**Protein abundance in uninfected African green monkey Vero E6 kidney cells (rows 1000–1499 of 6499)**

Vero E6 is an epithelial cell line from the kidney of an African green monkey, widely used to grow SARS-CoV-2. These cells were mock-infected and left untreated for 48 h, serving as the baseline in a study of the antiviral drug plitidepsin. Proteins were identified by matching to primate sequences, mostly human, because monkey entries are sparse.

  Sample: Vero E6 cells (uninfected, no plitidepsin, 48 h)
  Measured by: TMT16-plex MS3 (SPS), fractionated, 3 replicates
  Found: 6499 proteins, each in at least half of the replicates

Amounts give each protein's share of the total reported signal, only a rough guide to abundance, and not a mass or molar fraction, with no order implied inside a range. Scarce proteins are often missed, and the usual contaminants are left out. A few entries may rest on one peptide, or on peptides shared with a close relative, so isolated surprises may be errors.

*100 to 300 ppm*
gene,organism
ABCB8,Pongo abelii
ABCC2,Homo sapiens
ABCC3,Homo sapiens
ABCC4,Homo sapiens
ACAD11,Homo sapiens
ACADS,Pongo abelii
ACADSB,Homo sapiens
ACO1,Homo sapiens
ACOT7,Homo sapiens
ACP1,Homo sapiens
ACTB,Chlorocebus sabaeus
ACTL6A,Homo sapiens
ADAM10,Homo sapiens
ADNP,Homo sapiens
AHSA1,Homo sapiens
AKAP12,Homo sapiens
ALDH1B1,Homo sapiens
ALDH4A1,Homo sapiens
ALDH5A1,Hylobates lar
ALDOC,Homo sapiens
AMPD2,Homo sapiens
ANAPC5,Homo sapiens
ANKFY1,Homo sapiens
ANP32A,Homo sapiens
ANP32B,Homo sapiens
ANXA3,Homo sapiens
AP1M1,Homo sapiens
AP3M1,Homo sapiens
APEH,Homo sapiens
APIP,Homo sapiens
APMAP,Homo sapiens
APP,Homo sapiens
AQR,Homo sapiens
ARAP1,Homo sapiens
ARFIP1,Homo sapiens
ARHGAP18,Homo sapiens
ARHGAP35,Homo sapiens
ARHGEF1,Homo sapiens
ARHGEF7,Homo sapiens
ARIH1,Homo sapiens
ARPC5,Homo sapiens
ATL3,Homo sapiens
ATP5IF1,Homo sapiens
BAIAP2L1,Homo sapiens
BCAS2,Homo sapiens
BIN1,Homo sapiens
BOP1,Homo sapiens
BPTF,Homo sapiens
BRD4,Homo sapiens
BTAF1,Homo sapiens
BTF3,Homo sapiens
BZW2,Homo sapiens
C1QBP,Chlorocebus sabaeus
C9orf78,Homo sapiens
CAMK2D,Homo sapiens
CAMSAP1,Homo sapiens
CASK,Homo sapiens
CAVIN1,Homo sapiens
CBX3,Homo sapiens
CBX8,Homo sapiens
CC2D1A,Homo sapiens
CCDC124,Homo sapiens
CCDC50,Homo sapiens
CCN1,Homo sapiens
CDH2,Homo sapiens
CDH6,Homo sapiens
CDK11B,Homo sapiens
CDK6,Homo sapiens
CENPF,Homo sapiens
CFL2,Homo sapiens
CGN,Papio anubis
CHAMP1,Homo sapiens
CHD8,Homo sapiens
CHORDC1,Macaca fascicularis
CISD2,Homo sapiens
CLIC4,Homo sapiens
CLIP2,Homo sapiens
CLPP,Homo sapiens
CNN3,Homo sapiens
CNPY3,Homo sapiens
COBLL1,Homo sapiens
COL18A1,Homo sapiens
COPS6,Homo sapiens
COPS7A,Homo sapiens
CPD,Homo sapiens
CPSF1,Homo sapiens
CPSF3,Homo sapiens
CPSF6,Homo sapiens
CSK,Homo sapiens
CSTB,Macaca fuscata
CTNNBL1,Homo sapiens
CTSB,Macaca fascicularis
CUL1,Homo sapiens
CUL2,Homo sapiens
CYFIP1,Homo sapiens
CYP3A5,Homo sapiens
DAP3,Homo sapiens
DBI,Homo sapiens
DBNL,Homo sapiens
DCLK1,Homo sapiens
DCXR,Homo sapiens
DDAH2,Homo sapiens
DDX39B,Homo sapiens
DDX41,Homo sapiens
DIDO1,Homo sapiens
DLG1,Homo sapiens
DLG5,Homo sapiens
DNAAF5,Homo sapiens
DNAJB11,Homo sapiens
DNAJC19,Homo sapiens
DNAJC3,Homo sapiens
DNM2,Homo sapiens
DOCK9,Homo sapiens
DPYSL4,Homo sapiens
DRG2,Homo sapiens
DTYMK,Homo sapiens
DYNC1LI2,Homo sapiens
ECHDC1,Homo sapiens
EDC4,Homo sapiens
EEF1A2,Homo sapiens
EEFSEC,Homo sapiens
EIF1AX,Homo sapiens
EIF3F,Homo sapiens
EIF3H,Homo sapiens
EIF3K,Homo sapiens
EIF4G3,Homo sapiens
EIF5,Homo sapiens
ELOC,Homo sapiens
EMD,Homo sapiens
EML1,Homo sapiens
EPB41L3,Homo sapiens
EPHA7,Homo sapiens
EPS15,Homo sapiens
ERCC2,Homo sapiens
ERGIC1,Homo sapiens
ERGIC3,Homo sapiens
ERH,Homo sapiens
ETFA,Macaca fascicularis
EWSR1,Homo sapiens
FAM136A,Homo sapiens
FAM98B,Homo sapiens
FDPS,Homo sapiens
FECH,Homo sapiens
FKBP15,Homo sapiens
FKBP8,Homo sapiens
FMNL2,Homo sapiens
FNBP1L,Homo sapiens
FSCN1,Homo sapiens
FYCO1,Homo sapiens
GAK,Homo sapiens
GALNT7,Pongo abelii
GAPVD1,Homo sapiens
GBA1,Homo sapiens
GBE1,Homo sapiens
GBF1,Homo sapiens
GDI1,Macaca fascicularis
GIGYF2,Homo sapiens
GLDC,Homo sapiens
GLOD4,Homo sapiens
GLYR1,Homo sapiens
GMPR2,Homo sapiens
GNAS,Homo sapiens
GNL1,Macaca fascicularis
GPALPP1,Homo sapiens
GPD2,Macaca fascicularis
GPS1,Homo sapiens
GRB2,Homo sapiens
GTF2B,Homo sapiens
GTF2F2,Homo sapiens
GTF3C1,Homo sapiens
GTF3C4,Homo sapiens
H1-0,Homo sapiens
H2AC25/H2AC4/H2AC6,Homo sapiens
HARS1,Homo sapiens
HDGFL2,Homo sapiens
HEATR5B,Homo sapiens
HECTD1,Homo sapiens
HGS,Homo sapiens
HIBADH,Homo sapiens
HINT2,Homo sapiens
HNRNPLL,Homo sapiens
HOOK1,Homo sapiens
HSD17B2,Homo sapiens
HSDL2,Pongo abelii
HSPD1,Pongo abelii
HTATIP2,Homo sapiens
HTT,Homo sapiens
IDH3A,Pongo abelii
IDH3G,Macaca fascicularis
IGF2R,Homo sapiens
IKBIP,Homo sapiens
ILKAP,Homo sapiens
INF2,Homo sapiens
IPO4,Homo sapiens
KIDINS220,Homo sapiens
KIF1A,Homo sapiens
KIF3B,Homo sapiens
KRR1,Homo sapiens
KYAT3,Homo sapiens
LACTB,Homo sapiens
LAMC1,Homo sapiens
LARP4B,Homo sapiens
LBR,Homo sapiens
LCLAT1,Homo sapiens
LGALS2,Homo sapiens
LGMN,Homo sapiens
LIG1,Homo sapiens
LMAN2,Homo sapiens
LMCD1,Homo sapiens
LMO7,Homo sapiens
LRRC59,Homo sapiens
LSM6,Homo sapiens
LTN1,Homo sapiens
LUC7L2,Homo sapiens
LYPLA2,Homo sapiens
MAD1L1,Homo sapiens
MAP1S,Homo sapiens
MAP2K2,Homo sapiens
MAP4K5,Homo sapiens
MAPRE3,Homo sapiens
MARS1,Homo sapiens
MCEE,Homo sapiens
MCTS1,Homo sapiens
METAP1,Homo sapiens
METAP2,Homo sapiens
METTL3,Homo sapiens
METTL9,Homo sapiens
MFN2,Homo sapiens
MICAL3,Homo sapiens
MOB1B/MOB1A,Homo sapiens
MOGS,Homo sapiens
MPDZ,Homo sapiens
MROH1,Homo sapiens
MRPL1,Homo sapiens
MRPL27,Homo sapiens
MRPS22,Homo sapiens
MTA1,Homo sapiens
MTHFD1L,Homo sapiens
MTPN,Homo sapiens
MYBBP1A,Homo sapiens
MYCBP2,Homo sapiens
MYDGF,Homo sapiens
MYG1,Homo sapiens
MYO1D,Homo sapiens
NAA10,Homo sapiens
NAE1,Homo sapiens
NAPG,Homo sapiens
NAPRT,Homo sapiens
NAT10,Homo sapiens
NBAS,Homo sapiens
NCAPD2,Homo sapiens
NCOR1,Homo sapiens
NEK9,Homo sapiens
NHLRC2,Homo sapiens
NIT2,Pongo abelii
NMRAL1,Homo sapiens
NOC3L,Homo sapiens
NOL11,Homo sapiens
NOL6,Homo sapiens
NOLC1,Homo sapiens
NOMO1,Homo sapiens
NRDC,Homo sapiens
NTPCR,Homo sapiens
NUDT5,Homo sapiens
NUP107,Homo sapiens
NUP188,Homo sapiens
NUP214,Homo sapiens
NUP54,Homo sapiens
NVL,Homo sapiens
OSBP,Homo sapiens
OSBPL3,Homo sapiens
OTUB1,Homo sapiens
OXCT1,Homo sapiens
PACS1,Homo sapiens
PAFAH1B1,Macaca fascicularis
PAK2,Homo sapiens
PAK4,Homo sapiens
PALS1,Homo sapiens
PALS2,Homo sapiens
PAPOLA,Homo sapiens
PAPSS1,Homo sapiens
PARD3,Homo sapiens
PARN,Pongo abelii
PARVA,Homo sapiens
PCCA,Homo sapiens
PCCB,Homo sapiens
PCF11,Homo sapiens
PCYT2,Homo sapiens
PDLIM7,Homo sapiens
PDZD11,Homo sapiens
PDZK1,Homo sapiens
PEPD,Homo sapiens
PFDN2,Homo sapiens
PFKFB2,Homo sapiens
PGAM5,Homo sapiens
PHF6,Homo sapiens
PHLDB1,Homo sapiens
PHYHIPL,Homo sapiens
PICALM,Homo sapiens
PIK3C3,Homo sapiens
PIN1,Homo sapiens
PIP4K2C,Homo sapiens
PITPNB,Homo sapiens
PITRM1,Homo sapiens
PKD2,Homo sapiens
PLCB3,Homo sapiens
PLEKHA6,Homo sapiens
PLOD1,Pongo abelii
PMM2,Macaca fascicularis
PMPCA,Pongo abelii
PNPO,Homo sapiens
POFUT1,Homo sapiens
POGZ,Homo sapiens
POLD1,Homo sapiens
POLDIP3,Homo sapiens
PPIF,Homo sapiens
PPIH,Homo sapiens
PPM1B,Homo sapiens
PPP1CA,Homo sapiens
PPP1R10,Macaca mulatta
PPP1R21,Homo sapiens
PPP2R5D,Homo sapiens
PPP6R3,Homo sapiens
PRDX2,Homo sapiens
PRKCA,Homo sapiens
PRKCD,Homo sapiens
PRMT3,Homo sapiens
PRPF31,Homo sapiens
PRPF4,Homo sapiens
PSAT1,Homo sapiens
PSMA5,Homo sapiens
PSMB10,Homo sapiens
PSMB3,Homo sapiens
PSMB7,Homo sapiens
PSMD4,Homo sapiens
PSMD6,Homo sapiens
PSMD8,Homo sapiens
PSPC1,Homo sapiens
PTGES3,Homo sapiens
PTGFRN,Homo sapiens
PUS7,Homo sapiens
PYCR2,Macaca fascicularis
PYCR3,Homo sapiens
RAB10,Homo sapiens
RAB11FIP5,Homo sapiens
RAB2A,Homo sapiens
RAB3GAP1,Homo sapiens
RALA,Homo sapiens
RAP1GDS1,Homo sapiens
RB1,Homo sapiens
RB1CC1,Homo sapiens
RBBP6,Homo sapiens
RBM15,Homo sapiens
RBM25,Homo sapiens
RBM26,Homo sapiens
RBM27,Homo sapiens
RCN2,Homo sapiens
REEP5,Homo sapiens
RELCH,Homo sapiens
RELN,Homo sapiens
RFC1,Homo sapiens
RFC3,Homo sapiens
RNH1,Homo sapiens
RPA1,Homo sapiens
RPL13,Homo sapiens
RPL36,Homo sapiens
RPS26,Homo sapiens
RTN4IP1,Homo sapiens
RUFY1,Homo sapiens
SACM1L,Homo sapiens
SAFB,Pongo abelii
SAFB2,Homo sapiens
SAMHD1,Homo sapiens
SAMM50,Homo sapiens
SARS1,Macaca fascicularis
SBDS,Homo sapiens
SCRIB,Homo sapiens
SCRN1,Homo sapiens
SDAD1,Homo sapiens
SEC16A,Homo sapiens
SEC24C,Homo sapiens
SEC63,Homo sapiens
SEL1L,Homo sapiens
SFXN1,Homo sapiens
SFXN3,Homo sapiens
SGTA,Homo sapiens
SH3GLB2,Homo sapiens
SHROOM2,Homo sapiens
SKP1,Homo sapiens
SLC16A3,Homo sapiens
SLC25A1,Homo sapiens
SLC4A2,Homo sapiens
SLC8A1,Homo sapiens
SLK,Homo sapiens
SMARCA1,Homo sapiens
SMARCC1,Homo sapiens
SMG1,Homo sapiens
SMS,Homo sapiens
SMU1,Homo sapiens
SNRPA,Homo sapiens
SNX1,Macaca fascicularis
SNX5,Homo sapiens
SORBS3,Homo sapiens
SPAG1,Homo sapiens
SPAG7,Homo sapiens
SPCS2,Macaca fascicularis
SPECC1L,Homo sapiens
SPEN,Homo sapiens
SPTLC1,Homo sapiens
SRGAP2,Homo sapiens
SRM,Homo sapiens
SRP54,Homo sapiens
SRPRA,Homo sapiens
SRSF7,Homo sapiens
SSR4,Homo sapiens
STAG1,Homo sapiens
STAMBP,Homo sapiens
STARD13,Homo sapiens
STAT3,Homo sapiens
STAT5B,Homo sapiens
STAT6,Homo sapiens
STIP1,Homo sapiens
STK10,Homo sapiens
STT3B,Homo sapiens
STXBP2,Homo sapiens
STXBP3,Homo sapiens
SVIL,Homo sapiens
SYMPK,Homo sapiens
TAF15,Homo sapiens
TAOK1,Homo sapiens
TARDBP,Homo sapiens
TARS2,Homo sapiens
TBC1D15,Homo sapiens
TCEA1,Homo sapiens
TCOF1,Homo sapiens
TEX10,Homo sapiens
TFIP11,Homo sapiens
THOC1,Homo sapiens
THOC5,Homo sapiens
THOP1,Homo sapiens
THUMPD1,Homo sapiens
TMED4,Homo sapiens
TMED7,Homo sapiens
TMEM214,Homo sapiens
TMF1,Homo sapiens
TMTC3,Homo sapiens
TMX3,Homo sapiens
TNKS1BP1,Homo sapiens
TNPO1,Homo sapiens
TNS3,Homo sapiens
TOMM40,Homo sapiens
TPD52,Homo sapiens
TPM3,Homo sapiens
TRA2B,Homo sapiens
TRIO,Homo sapiens
TRIOBP,Homo sapiens
TRIP11,Homo sapiens
TSFM,Homo sapiens
TSN,Homo sapiens
TTC28,Homo sapiens
TTLL12,Homo sapiens
TXNL1,Homo sapiens
TXNRD1,Homo sapiens
U2AF2,Homo sapiens
UBAP2L,Homo sapiens
UBE2H,Homo sapiens
UBE2I,Homo sapiens
UBE2K,Homo sapiens
UBE2M,Homo sapiens
UBE2Z,Homo sapiens
UBE3A,Homo sapiens
UBFD1,Homo sapiens
UBL4A,Homo sapiens
UBR5,Homo sapiens
UCHL5,Homo sapiens
UPP1,Homo sapiens
USP8,Homo sapiens
UTP11,Homo sapiens
VAPA,Homo sapiens
VIPAS39,Homo sapiens
VPS29,Homo sapiens
VPS36,Homo sapiens
VPS53,Pongo abelii
WAPL,Homo sapiens
WARS1,Pongo abelii
WBP11,Homo sapiens
WDR33,Homo sapiens
WDR36,Homo sapiens
XAB2,Homo sapiens
XPNPEP1,Homo sapiens
XPO4,Homo sapiens
XPO5,Homo sapiens
XPO7,Homo sapiens
XPOT,Homo sapiens
XYLB,Homo sapiens
YKT6,Homo sapiens
YWHAB,Homo sapiens
YWHAG,Homo sapiens
ZCCHC8,Homo sapiens
ZNF638,Homo sapiens